Prohibitin (NCU03310), Neurospora crassa

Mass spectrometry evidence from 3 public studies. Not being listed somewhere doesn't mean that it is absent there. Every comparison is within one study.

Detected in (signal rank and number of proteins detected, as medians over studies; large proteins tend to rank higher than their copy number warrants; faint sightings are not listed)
• cultured cells	rank 400 of 3200 (2 studies, 400 to 410)
• conidia	rank 650 of 3600 (1 study)
• mycelium	rank 730 of 3600 (1 study)